== NEDD8 ultimate buster 1 (NUB1) in Homo sapiens [Q9Y5A7] (entries 1 to 253 of 507) ==

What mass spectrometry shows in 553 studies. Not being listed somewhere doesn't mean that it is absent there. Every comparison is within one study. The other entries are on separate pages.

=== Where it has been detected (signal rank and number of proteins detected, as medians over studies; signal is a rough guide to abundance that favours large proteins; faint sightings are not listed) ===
  cervical squamous cell carcinoma cells; no. 1100 of 6300 (1 study)
  OCI-Ly1 cells; no. 1300 of 7900 (1 study)
  MRC-5 cells; no. 1100 of 5900 (1 study)
  A-498 cells; no. 1300 of 7400 (1 study)
  NALM-6 cells; no. 1400 of 8100 (1 study)
  MRC-5 cells (Homo sapiens with Simian adenovirus Y25 with Severe acute respiratory syndrome coronavirus 2); no. 1200 of 5900 (1 study)
  mature monocyte-derived dendritic cells; no. 1000 of 3800 (1 study)
  mesangial cells; no. 1400 of 6800 (1 study)
  mature monocyte-derived dendritic cells (Homo sapiens with human herpesvirus 2); no. 1100 of 3800 (1 study)
  SEM cells; no. 1600 of 8100 (1 study)
  pancreatic ductal adenocarcinoma cells; no. 700 of 1400 (1 study)
  A549 cells (Homo sapiens with Simian adenovirus Y25 with Severe acute respiratory syndrome coronavirus 2); no. 1500 of 6400 (1 study)
  endothelial colony forming cells; no. 1800 of 8300 (1 study)
  prostate tumor orthograft (Homo sapiens with Mus musculus); no. 1100 of 3100 (1 study)
  mammary xenograft tumor (Homo sapiens with Mus musculus); no. 1900 of 8100 (1 study)
  monocyte-derived mature dendritic cells; no. 1300 of 3900 (1 study)
  osteoblasts; no. 1800 of 7100 (1 study)
  mature monocyte-derived dendritic cells (Homo sapiens with human herpesvirus 1); no. 1300 of 3800 (1 study)
  MOLT-4 cells; no. 1600 of 5600 (2 studies, 1500 to 1700)
  T-ALL cells; no. 2000 of 7500 (1 study)
  cultured breast cell line; no. 1900 of 6900 (1 study)
  pelvis; no. 1700 of 5400 (1 study)
  monocyte-derived macrophages; no. 1800 of 5700 (4 studies, 980 to 2300)
  luminal progenitor cells; no. 1800 of 5800 (1 study)
  TEX cells; no. 1900 of 6800 (1 study)
  MCF7 and T47D cells; no. 2000 of 7400 (1 study)
  monocyte-derived mature dendritic cells (Homo sapiens with Human alphaherpesvirus 2); no. 1500 of 3900 (1 study)
  giant cell tumor of bone cells; no. 2000 of 7000 (1 study)
  pleura; no. 1800 of 5500 (1 study)
  AsPC-1 cells; no. 1800 of 5300 (2 studies)
  A431 cells; no. 2300 of 7900 (1 study)
  synovial membrane; no. 2100 of 7000 (1 study)
  monocyte-derived mature dendritic cells (Homo sapiens with Human alphaherpesvirus 1); no. 1600 of 3900 (1 study)
  osteosarcoma cells; no. 2200 of 7100 (1 study)
  vertebra bone marrow; no. 1900 of 5400 (1 study)
  mesenchymal stem cells; no. 2200 of 6900 (2 studies, 1700 to 2700)
  glioblastoma cells; no. 2500 of 8700 (2 studies, 1700 to 3300)
  KBM-7 cells; no. 2400 of 7500 (1 study)
  LM2 cells; no. 2300 of 7400 (1 study)
  CD34+ hematopoietic stem/progenitor cells; no. 2300 of 7000 (1 study)
  BxPC-3 cells; no. 1600 of 3400 (2 studies)
  GSC456 glioblastoma stem cells; no. 2400 of 7000 (1 study)
  fibroblasts (Homo sapiens with Murine respirovirus); no. 2400 of 7300 (1 study)
  GAMG cells; no. 2400 of 7000 (2 studies, 2000 to 2800)
  lung; no. 2900 of 9800 (2 studies, 2800 to 3000)
  brain microvascular endothelial cells; no. 1900 of 4400 (2 studies, 1500 to 2400)
  SW1990 cells; no. 2400 of 7000 (1 study)
  Hs 578T cells; no. 2200 of 5500 (1 study)
  MDA-MB-231 cells; no. 2200 of 5700 (20 studies, middle half 1800 to 2600)
  macrophages; no. 1800 of 3600 (2 studies, 1400 to 2100)
  GP2d cells; no. 2400 of 6700 (1 study)
  PNT1A cells; no. 2200 of 5300 (1 study)
  H1792 cells; no. 1600 of 2900 (1 study)
  HFFF-TERT fibroblasts (Homo sapiens with human cytomegalovirus); no. 2300 of 5800 (1 study)
  mobilized peripheral blood CD34+ cells; no. 2700 of 8300 (1 study)
  low-grade serous ovarian cancer cells; no. 1700 of 3400 (1 study)
  LS1034 cells; no. 2700 of 7900 (1 study)
  1321N1 cells; no. 3200 of 11000 (1 study)
  jejunal enterocytes; no. 2400 of 6200 (1 study)
  SNU-C5 cells (Homo sapiens with Escherichia coli); no. 2900 of 9100 (1 study)
  bone marrow mesenchymal stem cells; no. 2600 of 7100 (1 study)
  prostate cancer cells; no. 3000 of 9600 (1 study)
  ovarian clear cell carcinoma cells; no. 2400 of 6100 (1 study)
  MDA-MB-231-LM2 cells; no. 2300 of 5600 (1 study)
  EA.hy926 cells; no. 2800 of 7900 (2 studies, 2600 to 3000)
  HPAC cells; no. 2500 of 6100 (1 study)
  HCCLM3 cells; no. 2400 of 5800 (1 study)
  MD55A3 cells; no. 2800 of 7700 (1 study)
  low-grade serous ovarian carcinoma cell lines; no. 2300 of 5500 (1 study)
  SNU-C5 cells; no. 2800 of 8000 (1 study)
  monocyte-derived dendritic cells; no. 1500 of 2100 (1 study)
  SK-N-SH cells (Homo sapiens with Severe acute respiratory syndrome coronavirus 2); no. 2200 of 4600 (1 study)
  leukemic stem/progenitor cells; no. 2900 of 7800 (1 study)
  Ishikawa cells; no. 2700 of 6800 (1 study)
  LS180 cells; no. 3400 of 11000 (1 study)
  THP-1 cells (Homo sapiens with Mycobacterium marinum); no. 1800 of 3100 (1 study)
  ARPE-19 cells; no. 3000 of 8300 (1 study)
  lymphoma cell lines; no. 3200 of 9100 (1 study)
  A549-ACE2 cells; no. 2500 of 5700 (2 studies, 2000 to 3000)
  skin fibroblasts; no. 2500 of 5700 (3 studies, 2500 to 3700)
  HEK293T cells; no. 2500 of 5700 (31 studies, middle half 2200 to 3500)
  CD8+ T cells; no. 1800 of 2900 (1 study)
  HT-1080 cells; no. 2700 of 6600 (4 studies, 2000 to 3500)
  pancreatic cancer cells; no. 2800 of 7000 (2 studies, 1400 to 4200)
  cerebral cortex; no. 2500 of 5600 (1 study)
  QH cells; no. 2000 of 3500 (1 study)
  kidney tubular epithelial cells; no. 3200 of 9200 (1 study)
  memory T cells; no. 2500 of 5500 (1 study)
  T47D cells; no. 2600 of 5900 (3 studies, 2200 to 3900)
  fibroblasts; no. 2800 of 7000 (2 studies, 2500 to 3200)
  DAOY cells; no. 2600 of 5900 (2 studies)
  melanoma; no. 2900 of 7400 (2 studies, 2000 to 3900)
  lung tumor; no. 2800 of 6800 (2 studies, 1700 to 3900)
  urothelial cells (Homo sapiens with BK polyomavirus); no. 3000 of 7500 (1 study)
  peripheral blood mononuclear cells; no. 2700 of 6100 (4 studies, 2400 to 3900)
  SH-SY5Y cells; no. 3100 of 8000 (10 studies, middle half 2400 to 3400)
  skull bone marrow; no. 2300 of 4300 (1 study)
  MNT-1 cells; no. 2600 of 5800 (2 studies, 2400 to 2900)
  pancreatic tumor; no. 3100 of 8200 (2 studies, 2600 to 3700)
  jejunal mucosa; no. 2800 of 6400 (1 study)
  1BR3-hTERT cells; no. 3000 of 7400 (1 study)
  LPS141 cells; no. 3200 of 8200 (1 study)
  NCI-H1975 cells; no. 3100 of 7900 (1 study)
  H441 cells; no. 3100 of 7700 (2 studies, 2900 to 3200)
  A549-ACE2 cells (Homo sapiens with Severe acute respiratory syndrome coronavirus 2); no. 2700 of 5700 (2 studies, 2200 to 3100)
  A549 cells; no. 2900 of 6900 (21 studies, middle half 2100 to 3700)
  VCaP cells; no. 2800 of 6300 (2 studies, 1900 to 3700)
  HFFF-TERT fibroblasts; no. 2900 of 6900 (2 studies, 2800 to 3000)
  pericytes; no. 2800 of 6500 (1 study)
  CD4+CCR6+ T cells; no. 2500 of 5000 (1 study)
  hTERT RPE-1 cells; no. 3100 of 7800 (2 studies, 2700 to 3500)
  skin-derived mast cells; no. 2300 of 4100 (1 study)
  ovarian tumor; no. 3100 of 7300 (3 studies, 2500 to 3700)
  SK-BR-3 cells; no. 2700 of 5600 (1 study)
  Panc 10.05 cells; no. 2700 of 5500 (1 study)
  urothelial cells; no. 3100 of 7500 (1 study)
  iPSC-derived neurons; no. 3100 of 7500 (2 studies, 2900 to 3300)
  293T cells (Homo sapiens with Severe acute respiratory syndrome coronavirus 2); no. 3100 of 7600 (1 study)
  THP-1 cells; no. 2800 of 6100 (8 studies, middle half 2400 to 3200)
  RS4;11 cells; no. 2800 of 5800 (1 study)
  breast tumor; no. 2700 of 5400 (2 studies)
  pericytes (Homo sapiens with Severe acute respiratory syndrome coronavirus 2); no. 3000 of 6500 (1 study)
  U251 cells; no. 3000 of 6600 (2 studies, 2200 to 3800)
  K562 cells; no. 2900 of 6200 (19 studies, middle half 2100 to 3700)
  pericytes (Homo sapiens with Human immunodeficiency virus 1 with Severe acute respiratory syndrome coronavirus 2); no. 3000 of 6500 (1 study)
  HFFF-TERT fibroblasts (Homo sapiens with Vaccinia virus); no. 3100 of 6900 (2 studies, 2900 to 3200)
  293T cells; no. 3200 of 7600 (1 study)
  pancreatic stroma; no. 2700 of 5300 (1 study)
  iPSC-derived microglia; no. 3000 of 6700 (2 studies, 3000 to 3100)
  colorectal tumor; no. 3300 of 8000 (2 studies, 2300 to 4300)
  MCF-7 cells; no. 3100 of 6700 (12 studies, middle half 2700 to 4100)
  HaCaT cells; no. 3400 of 8400 (3 studies, 3000 to 3800)
  bone marrow stromal stem cells; no. 2300 of 3700 (1 study)
  skin; no. 2600 of 4800 (1 study)
  Huh1 cells; no. 2900 of 5900 (2 studies, 2400 to 3400)
  meibomian gland carcinoma cells; no. 2300 of 3800 (1 study)
  patient-derived tumoroids; no. 3100 of 6600 (1 study)
  oral squamous cell carcinoma; no. 2600 of 4600 (1 study)
  lentoid bodies; no. 3500 of 8700 (1 study)
  KGN cells; no. 2600 of 4600 (2 studies, 2000 to 3100)
  Huh7 cells (Homo sapiens with Severe acute respiratory syndrome coronavirus 2); no. 2900 of 5900 (2 studies, 1900 to 3900)
  naive T cells; no. 2800 of 5400 (1 study)
  NB4 cells; no. 3000 of 6000 (1 study)
  vertebra; no. 2900 of 5700 (1 study)
  PSN1 cells; no. 3600 of 8900 (1 study)
  Jurkat cells; no. 3300 of 7500 (9 studies, middle half 3200 to 3700)
  colorectal cancer organoids; no. 3100 of 6300 (2 studies, 2300 to 3800)
  exocrine pancreas; no. 3200 of 6700 (1 study)
  HUVEC; no. 3300 of 7500 (4 studies, 3200 to 4800)
  DLD-1 cells; no. 3400 of 7800 (4 studies, 2500 to 4600)
  pelvis bone marrow; no. 2900 of 5500 (1 study)
  adrenal gland; no. 3200 of 6900 (2 studies, 2300 to 4100)
  A549-hACE2 cells; no. 3200 of 6700 (1 study)
  Huh7 cells (Homo sapiens with MERS coronavirus); no. 3200 of 6900 (1 study)
  U-87 MG cells; no. 3300 of 7400 (3 studies, 1100 to 4200)
  BT-20 cells; no. 3000 of 6000 (2 studies, 2700 to 3300)
  naive pluripotent stem cells; no. 2600 of 4300 (1 study)
  HL-60 cells; no. 2900 of 5500 (4 studies, 1500 to 3600)
  HFFF-TERT fibroblasts (Homo sapiens with Human betaherpesvirus 5); no. 3300 of 7000 (2 studies, 3200 to 3400)
  SCC13 cells; no. 2600 of 4400 (1 study)
  hepatocytes; no. 2800 of 5200 (1 study)
  fibroblasts (Homo sapiens with Human betaherpesvirus 5); no. 3200 of 6900 (1 study)
  OECM-1 cells; no. 3200 of 6700 (1 study)
  HaCaT cells (Homo sapiens with Human alphaherpesvirus 1); no. 3000 of 5800 (1 study)
  HK-2 cells (Homo sapiens with Severe acute respiratory syndrome coronavirus 2); no. 2600 of 4300 (1 study)
  SUM159PT cells; no. 3100 of 6000 (4 studies, 2200 to 3500)
  OCI-AML3 cells; no. 2800 of 5200 (2 studies, 2000 to 3700)
  U937 cells; no. 3300 of 6800 (2 studies, 3200 to 3400)
  RKO cells; no. 3300 of 7000 (5 studies, 2600 to 4200)
  renal proximal tubular epithelial cells; no. 3400 of 7500 (1 study)
  renal proximal tubular epithelial cells (Homo sapiens with BK polyomavirus); no. 3400 of 7500 (1 study)
  HCT116 cells; no. 3300 of 6700 (15 studies, middle half 2900 to 4000)
  NCI-H2030 cells; no. 3500 of 7900 (1 study)
  SW480 cells; no. 3400 of 7400 (6 studies, 2200 to 4000)
  A549 cells (Homo sapiens with Human adenovirus C serotype 5); no. 3000 of 5600 (1 study)
  stem cell-derived cerebral organoids; no. 3000 of 5600 (1 study)
  BT-474 cells; no. 3100 of 6100 (3 studies, 2200 to 3500)
  A549-hACE2 cells (Homo sapiens with Severe acute respiratory syndrome coronavirus 2); no. 3300 of 6700 (1 study)
  induced regulatory T cells; no. 2400 of 3500 (1 study)
  BLM cells; no. 3500 of 7700 (1 study)
  SD-1 cells; no. 3000 of 5700 (1 study)
  HT-29 cells; no. 3700 of 8300 (4 studies, 3000 to 4500)
  HEK293 Flp-In cells; no. 3700 of 8400 (1 study)
  THP-1 macrophages; no. 3000 of 5500 (4 studies, 1400 to 4400)
  dermal microvascular endothelial cells; no. 3300 of 6700 (2 studies, 2500 to 4100)
  SK-MEL-147 cells; no. 3600 of 8000 (1 study)
  Caco-2 cells; no. 3400 of 7100 (2 studies, 3100 to 3700)
  tumor; no. 3200 of 6200 (1 study)
  OVSAHO cells; no. 2900 of 5000 (1 study)
  intestinal organoid monolayers (Homo sapiens with microbial community); no. 3200 of 6300 (1 study)
  Ramos cells; no. 3300 of 6600 (3 studies, 2800 to 3800)
  iPSC-derived neuronal cells; no. 3600 of 7600 (1 study)
  intestinal organoid monolayers; no. 3300 of 6300 (1 study)
  HEK293A cells; no. 2700 of 4400 (1 study)
  limbal epithelial stem cells; no. 2600 of 4100 (1 study)
  CD8+ CAR-T cells; no. 3300 of 6400 (1 study)
  Capan-2 cells; no. 2900 of 4900 (1 study)
  embryonic stem cells; no. 3700 of 8100 (4 studies, 2700 to 4800)
  Flp-In T-REx 293 cells; no. 3800 of 8300 (1 study)
  iPSC-derived neural cells; no. 3800 of 8300 (1 study)
  cancer cell lines; no. 3400 of 6900 (2 studies, 3400 to 3500)
  WM239A cells; no. 3500 of 7200 (1 study)
  DU145 cells; no. 3200 of 6000 (1 study)
  articular chondrocytes; no. 3500 of 7200 (1 study)
  SW620 cells; no. 3400 of 6800 (3 studies, 3000 to 3900)
  MEL202 R625G-DEG cells; no. 3700 of 7900 (1 study)
  KURAMOCHI cells; no. 3000 of 5100 (1 study)
  tonsil; no. 3000 of 5000 (1 study)
  TIG-3 cells; no. 3400 of 6700 (1 study)
  A549 cells (Homo sapiens with Influenza A virus); no. 3500 of 7100 (4 studies, 2700 to 4400)
  SW1463 cells; no. 3900 of 8600 (1 study)
  HUVEC-CS cells; no. 3300 of 5900 (1 study)
  AML cells; no. 3200 of 5800 (4 studies, 2000 to 4100)
  prostate cancer organoids; no. 3600 of 7100 (1 study)
  hepatic stellate cells; no. 3400 of 6400 (1 study)
  MDA-MB-468 cells; no. 3500 of 6700 (3 studies, 2600 to 4200)
  cancer-associated fibroblasts; no. 3500 of 6700 (2 studies)
  sperm; no. 3500 of 6800 (2 studies, 2500 to 4500)
  VL-17A cells; no. 3300 of 6100 (1 study)
  HEK293 cells; no. 3600 of 7100 (25 studies, middle half 2800 to 4300)
  PC-3 cells; no. 3600 of 7200 (6 studies, 2900 to 5200)
  JeKo-1 cells; no. 3200 of 5500 (1 study)
  KG-1 cells; no. 3300 of 6000 (1 study)
  LNCaP cells; no. 3400 of 6400 (4 studies, 1800 to 4600)
  placenta barrier model; no. 3600 of 7000 (1 study)
  MCF10A cells; no. 3700 of 7300 (4 studies, 2600 to 4300)
  MV4-11 cells; no. 3500 of 6700 (5 studies, 1900 to 3900)
  intermediate monocytes; no. 2800 of 4100 (1 study)
  Flp-In 293 cells; no. 3800 of 7700 (1 study)
  urothelial tumoroids; no. 2700 of 3800 (1 study)
  BT-549 cells; no. 3700 of 7200 (2 studies, 2500 to 4900)
  Huh7 cells; no. 3800 of 7600 (7 studies, 3300 to 4800)
  fibroblasts (Homo sapiens with human cytomegalovirus); no. 3500 of 6600 (1 study)
  lung adenocarcinoma cells; no. 3700 of 7100 (2 studies, 3600 to 3700)
  LM3 cells; no. 3200 of 5300 (1 study)
  A375 cells; no. 3600 of 6800 (7 studies, 2400 to 3900)
  dermal fibroblasts; no. 3400 of 5900 (5 studies, 1700 to 3600)
  nasal epithelium ALI culture (Homo sapiens with Severe acute respiratory syndrome coronavirus 2); no. 2900 of 4300 (1 study)
  prefrontal cortex; no. 4000 of 8500 (1 study)
  iPSC-derived astrocytes; no. 3600 of 6900 (3 studies, 920 to 4600)
  pancreas; no. 3500 of 6200 (1 study)
  keratinocytes; no. 2900 of 4300 (1 study)
  U1 cells (Homo sapiens with Human immunodeficiency virus 1); no. 3600 of 6400 (1 study)
  right atrium; no. 3200 of 5200 (2 studies, 3000 to 3400)
  foreskin fibroblasts; no. 3800 of 7200 (1 study)
  Ewing sarcoma xenograft tumors (Homo sapiens with Mus musculus); no. 3300 of 5600 (1 study)
  medulloblastoma tumor; no. 4100 of 8300 (1 study)
  T-REx-293 cells; no. 3800 of 7100 (2 studies, 3400 to 4100)
  ML-2 cells; no. 3400 of 5800 (1 study)
  HMy2.C1R cells; no. 3900 of 7700 (1 study)
  liver spheroids; no. 3500 of 5900 (1 study)
  lung microvascular endothelial cells; no. 3000 of 4600 (1 study)
  MIA PaCa-2 cells; no. 3500 of 6100 (8 studies, middle half 3200 to 3800)